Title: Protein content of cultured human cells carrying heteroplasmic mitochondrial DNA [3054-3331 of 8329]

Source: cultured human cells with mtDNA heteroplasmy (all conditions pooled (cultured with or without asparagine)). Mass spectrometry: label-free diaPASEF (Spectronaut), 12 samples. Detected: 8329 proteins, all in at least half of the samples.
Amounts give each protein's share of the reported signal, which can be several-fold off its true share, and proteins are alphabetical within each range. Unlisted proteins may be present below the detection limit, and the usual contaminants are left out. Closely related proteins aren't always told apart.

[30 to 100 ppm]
A8K6A6 (cDNA FLJ78619, highly similar to Homo sapiens melanoma cell adhesion molecule (MCAM), mRNA); ABCB10 (ATP-binding cassette sub-family B member 10, mitochondrial); ABCF3 (ATP-binding cassette sub-family F member 3); ACTR10 (Actin-related protein 10); ADAM12 (Disintegrin and metalloproteinase domain-containing protein 12); ADPRS (ADP-ribosylhydrolase ARH3); AGPAT1 (1-acyl-sn-glycerol-3-phosphate acyltransferase alpha); AGPAT4 (1-acyl-sn-glycerol-3-phosphate acyltransferase delta); AKAP1 (A-kinase anchor protein 1, mitochondrial); AKR1B1 (Aldo-keto reductase family 1 member B1); AKT1S1 (Proline-rich AKT1 substrate 1); ALDH16A1 (Aldehyde dehydrogenase family 16 member A1); ALDH1A3 (Retinaldehyde dehydrogenase 3); ANAPC13 (Anaphase-promoting complex subunit 13); ANAPC4 (Anaphase-promoting complex subunit 4); AP1S2 (AP-1 complex subunit sigma-2); AP4B1 (AP-4 complex subunit beta-1); APPL1 (DCC-interacting protein 13-alpha); APPL2 (DCC-interacting protein 13-beta); ARF5 (ADP-ribosylation factor 5); ATAD3B (ATPase family AAA domain-containing protein 3B); B2RBF8 (Phospholipid scramblase); B3KVU7 (cDNA FLJ41544 fis, clone CERVX2002430, highly similar to Vesicle-associated membrane protein-associated protein B/C); B3KWD0 (cDNA FLJ42779 fis, clone BRAWH3005300, highly similar to Exportin-1).
B7Z2P6 (Peroxisomal biogenesis factor 19); B7Z4Q0 (cDNA FLJ55728, highly similar to ADP-ribosylation factor GTPase-activating protein 3); BAK1 (Bcl-2 homologous antagonist/killer); BIN1 (Bridging integrator 1, isoform CRA_d); BLVRB (Flavin reductase (NADPH)); BROX (BRO1 domain-containing protein BROX); BZW2 (eIF5-mimic protein 1); C3 (Complement C3); CAB39L (Calcium-binding protein 39-like); CANT1 (Soluble calcium-activated nucleotidase 1); CAPN5 (Calpain-5); CARM1 (Histone-arginine methyltransferase CARM1); CARS2 (Probable cysteine--tRNA ligase, mitochondrial); CCDC137 (Coiled-coil domain-containing protein 137); CCDC6 (Coiled-coil domain-containing protein 6); CCDC90B (Coiled-coil domain-containing protein 90B, mitochondrial); CCNK (Cyclin-K); CD99L2 (CD99 antigen-like protein 2); CDC42EP2 (Cdc42 effector protein 2); CDK2AP1 (Cyclin-dependent kinase 2-associated protein 1); CDK7 (Cyclin-dependent kinase 7); CDKAL1 (Threonylcarbamoyladenosine tRNA methylthiotransferase); CEP97 (Centrosomal protein of 97 kDa); CLGN (Calmegin).
CLSTN1 (Calsyntenin-1); COASY (Bifunctional coenzyme A synthase); COPS5 (COP9 signalosome complex subunit 5); CRK (Adapter molecule crk); CROT (Peroxisomal carnitine O-octanoyltransferase); CSNK1G3 (Casein kinase I isoform gamma-3); CTR9 (RNA polymerase-associated protein CTR9 homolog); CXADR (Coxsackievirus and adenovirus receptor); CYB5R1 (NADH-cytochrome b5 reductase 1); CYP2U1 (Cytochrome P450 2U1); DCAKD (Dephospho-CoA kinase domain-containing protein); DCTN6 (Dynactin subunit 6); DDX52 (Probable ATP-dependent RNA helicase DDX52); DENND2B (DENN domain-containing protein 2B); DGLUCY (D-glutamate cyclase, mitochondrial); DIS3 (Exosome complex exonuclease RRP44); DKFZp686L0872 (Uncharacterized protein DKFZp686L0872); DNAJB2 (DnaJ homolog subfamily B member 2); DPM3 (Dolichol-phosphate mannosyltransferase subunit 3); DRAP1 (Dr1-associated corepressor); DRG2 (Developmentally-regulated GTP-binding protein 2); DTX3L (E3 ubiquitin-protein ligase DTX3L); DYNC2H1 (Cytoplasmic dynein 2 heavy chain 1); E7ERS3 (cDNA FLJ61387, highly similar to Homo sapiens conserved nuclear protein NHN1 (NHN1), mRNA).
EIF1B (Eukaryotic translation initiation factor 1b); EIF4EBP1 (Eukaryotic translation initiation factor 4E-binding protein 1); ENDOD1 (Endonuclease domain-containing 1 protein); EOGT (EGF domain-specific O-linked N-acetylglucosamine transferase); EPHA5 (Ephrin type-A receptor 5); EPN2 (Epsin-2); ERGIC3 (Endoplasmic reticulum-Golgi intermediate compartment protein 3); EVA1A (Protein eva-1 homolog A); EXOC7 (Exocyst complex component 7); FAM114A2 (Protein FAM114A2); FAM177A1 (Protein FAM177A1); FAM50A (Protein FAM50A); FECH (Ferrochelatase, mitochondrial); FIBP (Acidic fibroblast growth factor intracellular-binding protein); FOXRED1 (FAD-dependent oxidoreductase domain-containing protein 1); FRMD4A (FERM domain-containing protein 4A); FUT8 (Alpha-(1,6)-fucosyltransferase); GALE (UDP-glucose 4-epimerase); GALNS (N-acetylgalactosamine-6-sulfatase); GATAD2A (Transcriptional repressor p66-alpha); GATD1 (Glutamine amidotransferase-like class 1 domain-containing protein 1); GBP1 (Guanylate-binding protein 1); GFUS (GDP-L-fucose synthase); GIT1 (ARF GTPase-activating protein GIT1).
GOLM1 (Golgi membrane protein 1); GOSR2 (Golgi SNAP receptor complex member 2); GSK3B (Glycogen synthase kinase-3 beta); hCG_2002731 (Protein pelota homolog); HECA (Headcase protein homolog); HIP1 (Huntingtin-interacting protein 1); IAH1 (Isoamyl acetate-hydrolyzing esterase 1 homolog); IGF2 (Insulin-like growth factor 2); IMPA1 (Inositol monophosphatase 1); INTS9 (Integrator complex subunit 9); IPO4 (Importin-4); IPO8 (Importin-8); ITPRIP (Inositol 1,4,5-trisphosphate receptor-interacting protein); ITSN1 (Intersectin-1); JPT1 (Jupiter microtubule associated homolog 1); JUN (Transcription factor Jun); KIAA0415 (KIAA0415 gene product); KIAA1217 (Sickle tail protein homolog); KIAA1671 (Uncharacterized protein KIAA1671); KIAA2013 (Uncharacterized protein KIAA2013); KIF4A (Chromosome-associated kinesin KIF4A); LANCL2 (LanC-like protein 2); LARP4 (La-related protein 4); LAYN (Layilin).
LBR (Delta(14)-sterol reductase LBR); LDAH (Lipid droplet-associated hydrolase); LEO1 (RNA polymerase-associated protein LEO1); LONP2 (Lon protease homolog 2, peroxisomal); LPGAT1 (Acyl-CoA:lysophosphatidylglycerol acyltransferase 1); LRRC1 (Leucine-rich repeat-containing protein 1); LRRC8E (Volume-regulated anion channel subunit LRRC8E); LSG1 (Large subunit GTPase 1 homolog); LSM6 (U6 snRNA-associated Sm-like protein LSm6); LTBP1 (Latent-transforming growth factor beta-binding protein 1); LTBP3 (Latent-transforming growth factor beta-binding protein 3); LYRM7 (Complex III assembly factor LYRM7); MAN2B2 (Alpha-mannosidase); MARS2 (Methionine--tRNA ligase, mitochondrial); MBLAC2 (Acyl-coenzyme A thioesterase MBLAC2); MCM3AP (Germinal-center associated nuclear protein); MCU (Calcium uniporter protein, mitochondrial); MDC1 (Mediator of DNA damage checkpoint protein 1); MECR (Enoyl-[acyl-carrier-protein] reductase, mitochondrial); MED1 (Mediator of RNA polymerase II transcription subunit 1); MED16 (Mediator of RNA polymerase II transcription subunit 16); MED23 (Mediator of RNA polymerase II transcription subunit 23); MED4 (Mediator of RNA polymerase II transcription subunit 4); METTL14 (N(6)-adenosine-methyltransferase non-catalytic subunit METTL14).
MFSD5 (Molybdate-anion transporter); MICAL1 ([F-actin]-monooxygenase MICAL1); MICALL1 (MICAL-like protein 1); MICU1 (Calcium uptake protein 1, mitochondrial); MINPP1 (Multiple inositol polyphosphate phosphatase 1); MPC2 (Mitochondrial pyruvate carrier 2); MPHOSPH6 (M-phase phosphoprotein 6); MRM1 (rRNA methyltransferase 1, mitochondrial); MRPS15 (Small ribosomal subunit protein uS15m); MRPS6 (Small ribosomal subunit protein bS6m); MTMR10 (Myotubularin-related protein 10); MTMR6 (Phosphatidylinositol-3,5-bisphosphate 3-phosphatase MTMR6); MYO18A (Unconventional myosin-XVIIIa); NAA15 (N-alpha-acetyltransferase 15, NatA auxiliary subunit); NAA50 (N-alpha-acetyltransferase 50); NCK2 (Cytoplasmic protein NCK2); NCKIPSD (NCK-interacting protein with SH3 domain); NCSTN (Nicastrin); NDC1 (Nucleoporin NDC1); NDOR1 (NADPH-dependent diflavin oxidoreductase 1); NDUFA11 (NADH dehydrogenase [ubiquinone] 1 alpha subcomplex subunit 11); NDUFA13 (NADH dehydrogenase [ubiquinone] 1 alpha subcomplex subunit 13); NDUFB5 (NADH dehydrogenase [ubiquinone] 1 beta subcomplex subunit 5, mitochondrial); NEPRO (Nucleolus and neural progenitor protein).
NF1 (Neurofibromin); NFIA (Nuclear factor 1); NIPSNAP2 (Protein NipSnap homolog 2); NR2F2 (COUP transcription factor 2); NUDT5 (ADP-sugar pyrophosphatase); NUFIP2 (FMR1-interacting protein NUFIP2); ODR4 (Protein odr-4 homolog); OGFR (Opioid growth factor receptor); ORC4 (Origin recognition complex subunit 4); OSTF1 (Osteoclast-stimulating factor 1); OTUD6B (Deubiquitinase OTUD6B); P3H2 (Prolyl 3-hydroxylase 2); PAFAH1B2 (Platelet-activating factor acetylhydrolase IB subunit alpha2); PALM (Paralemmin-1); PAPSS1 (Bifunctional 3'-phosphoadenosine 5'-phosphosulfate synthase 1); PARL (Presenilin-associated rhomboid-like protein, mitochondrial); PCDH1 (Protocadherin-1); PCNP (PEST proteolytic signal-containing nuclear protein); PFDN1 (Prefoldin subunit 1); PHF14 (PHD finger protein 14); PIN1 (Peptidyl-prolyl cis-trans isomerase NIMA-interacting 1); PMM2 (Phosphomannomutase 2); PNKP (Bifunctional polynucleotide phosphatase/kinase); POLR1B (DNA-directed RNA polymerase I subunit RPA2).
POLR2J (DNA-directed RNA polymerase II subunit RPB11-a); POM121C (Nuclear envelope pore membrane protein POM 121C); POP7 (Ribonuclease P protein subunit p20); PPAN (Suppressor of SWI4 1 homolog); PRKACA (cAMP-dependent protein kinase catalytic subunit alpha); PRORP (Mitochondrial ribonuclease P catalytic subunit); PRPS2 (Ribose-phosphate pyrophosphokinase 2); PRRC2B (Protein PRRC2B); PSMG1 (Proteasome assembly chaperone 1); PTPA (Serine/threonine-protein phosphatase 2A activator); PYGL (Glycogen phosphorylase, liver form); QNG1 (Queuosine 5'-phosphate N-glycosylase/hydrolase); QSOX1 (Sulfhydryl oxidase 1); RALGAPB (Ral GTPase-activating protein subunit beta); RAP1A (Ras-related protein Rap-1A); RAP2A (Ras-related protein Rap-2a); RB1 (Retinoblastoma-associated protein); RCC2 (Protein RCC2); RDH13 (Retinol dehydrogenase 13); RHOB (Rho-related GTP-binding protein RhoB); RPAP3 (RNA polymerase II-associated protein 3); RPP38 (Ribonuclease P protein subunit p38); RRM2 (Ribonucleoside-diphosphate reductase subunit M2); SCAMP2 (Secretory carrier-associated membrane protein 2).
SCO2 (Protein SCO2 homolog, mitochondrial); SCPEP1 (Retinoid-inducible serine carboxypeptidase); SDHD (Succinate dehydrogenase [ubiquinone] cytochrome b small subunit, mitochondrial); SEC11C (Signal peptidase complex catalytic subunit SEC11C); SEMA3C (Semaphorin-3C); SH3BP4 (SH3 domain-binding protein 4); SLC12A9 (Solute carrier family 12 member 9); SLC9B2 (Sodium/hydrogen exchanger 9B2); SLMAP (Sarcolemmal membrane-associated protein); SMARCD3 (SWI/SNF-related matrix-associated actin-dependent regulator of chromatin subfamily D member 3); SNX4 (Sorting nexin-4); STAT2 (Signal transducer and activator of transcription 2); STAT3 (Signal transducer and activator of transcription 3); STK25 (Serine/threonine-protein kinase 25); STOML1 (Stomatin-like protein 1); STRN3 (Striatin-3); STX10 (Syntaxin-10); STX16 (Syntaxin-16); TAOK1 (Serine/threonine-protein kinase TAO1); TBC1D10B (TBC1 domain family member 10B); TBC1D5 (TBC1 domain family member 5); TBCD (Tubulin-specific chaperone D); TBP (TATA-box-binding protein); TDRKH (Tudor and KH domain-containing protein).
TERF2 (Telomeric repeat-binding factor 2); THOP1 (Thimet oligopeptidase); TMEM106B (Transmembrane protein 106B); TMEM192 (Transmembrane protein 192); TMEM30A (Cell cycle control protein 50A); TMEM65 (Transmembrane protein 65); TMEM70 (Transmembrane protein 70, mitochondrial); TMEM87A (Transmembrane protein 87A); TOM1L1 (TOM1-like protein 1); TOR1AIP2 (Torsin-1A-interacting protein 2); TOX4 (TOX high mobility group box family member 4); TPRN (Taperin); TRAPPC4 (Trafficking protein particle complex subunit 4); TRIM4 (E3 ubiquitin-protein ligase TRIM4); TRMT1 (tRNA (guanine(26)-N(2))-dimethyltransferase); TRMT112 (Multifunctional methyltransferase subunit TRM112-like protein); TRMT1L (tRNA (guanine(27)-N(2))-dimethyltransferase); UBE3A (Ubiquitin-protein ligase E3A); UBL4A (Ubiquitin-like protein 4A); UBR5 (E3 ubiquitin-protein ligase UBR5); UBXN1 (UBX domain-containing protein 1); UIMC1 (BRCA1-A complex subunit RAP80); UPF2 (Regulator of nonsense transcripts 2); UQCC2 (Ubiquinol-cytochrome c reductase complex assembly factor 2).
UQCRC2 (Cytochrome b-c1 complex subunit 2, mitochondrial); URB2 (Unhealthy ribosome biogenesis protein 2 homolog); USP24 (Ubiquitin carboxyl-terminal hydrolase 24); USP9X (Ubiquitin carboxyl-terminal hydrolase 9X); VPS33A (Vacuolar protein sorting-associated protein 33A); VPS39 (Vam6/Vps39-like protein); VPS51 (Vacuolar protein sorting-associated protein 51 homolog); VPS72 (Vacuolar protein sorting-associated protein 72 homolog); WDR70 (WD repeat-containing protein 70); XPO4 (Exportin-4); YTHDF1 (YTH domain-containing family protein 1); ZBTB38 (Zinc finger and BTB domain-containing protein 38); ZDHHC5 (Palmitoyltransferase ZDHHC5); ZPR1 (Zinc finger protein ZPR1).